## METTL26 Uncharacterized protein, Cavia porcellus

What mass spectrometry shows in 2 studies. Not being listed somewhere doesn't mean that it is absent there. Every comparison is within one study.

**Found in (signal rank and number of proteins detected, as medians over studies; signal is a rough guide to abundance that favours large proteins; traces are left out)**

- choroid  rank 2600 of 6700 (1 study)
- sclera  rank 3200 of 6100 (1 study)

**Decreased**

- aortic constriction plus isoproterenol heart failure vs sham control — left ventricle free wall of guinea pig hearts — 1.5-fold (n=4)

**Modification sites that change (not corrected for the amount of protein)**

- S149 phosphorylation (XP_003478466.1): aortic constriction plus isoproterenol heart failure vs sham control — left ventricle free wall of guinea pig hearts — 1.4-fold higher (n=4)